**ADAD1 – Adenosine deaminase domain-containing protein 1 in Homo sapiens**

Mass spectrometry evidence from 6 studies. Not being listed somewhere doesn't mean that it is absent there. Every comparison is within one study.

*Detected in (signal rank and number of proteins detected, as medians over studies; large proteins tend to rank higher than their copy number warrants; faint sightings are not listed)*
- testis | rank 1100 of 3900 (2 studies, 680 to 1500)
- hCMEC/D3 cells | rank 1600 of 3200 (1 study)
- sperm | rank 3200 of 6800 (2 studies, 2500 to 3900)
- iPSC-derived cardiomyocytes | rank 4000 of 6000 (1 study)